pyrB (Aspartate carbamoyltransferase catalytic subunit), Akkermansia muciniphila

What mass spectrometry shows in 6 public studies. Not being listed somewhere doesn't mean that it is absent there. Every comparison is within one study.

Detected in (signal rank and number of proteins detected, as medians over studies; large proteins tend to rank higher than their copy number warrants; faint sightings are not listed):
- cultured cells  #390 of 1400 (5 studies, 180 to 620)
- feces (Mus musculus with Bacteroides caecimuris with Akkermansia muciniphila)  #2600 of 3900 (1 study)

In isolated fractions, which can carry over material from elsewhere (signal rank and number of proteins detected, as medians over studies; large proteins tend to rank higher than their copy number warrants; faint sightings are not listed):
- cultured cells, extracellular vesicles  #190 of 1600 (1 study)